**Amino acids in the culture supernatant of aerobically grown Streptococcus mutans UA159**

This is the filtered culture medium from wild-type Streptococcus mutans UA159 grown in air to mid-exponential phase. Free amino acids were measured in it by targeted LC-MS/MS. Because the medium may supply many of these compounds, the profile reflects both the starting medium and what the bacteria took up or released.

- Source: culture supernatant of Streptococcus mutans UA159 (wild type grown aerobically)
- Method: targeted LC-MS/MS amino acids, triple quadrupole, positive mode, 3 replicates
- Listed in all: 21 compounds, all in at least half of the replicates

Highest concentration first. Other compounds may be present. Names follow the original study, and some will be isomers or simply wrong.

| Rank | Molecule |
| --- | --- |
| 1 | Leucine |
| 2 | Lysine |
| 3 | Alanine |
| 4 | Glutamic acid |
| 5 | Valine |
| 6 | Phenylalanine |
| 7 | Serine |
| 8 | Isoleucine |
| 9 | Arginine |
| 10 | Threonine |
| 11 | Aspartic acid |
| 12 | Glycine |
| 13 | Asparagine |
| 14 | Methionine |
| 15 | Proline |
| 16 | Tyrosine |
| 17 | Tryptophan |
| 18 | Histidine |
| 19 | Ornithine |
| 20 | Glutamine |
| 21 | Citrulline |

Glutamine has a small share here even though it has a large share inside the cells. Citrulline has the smallest share of the compounds listed.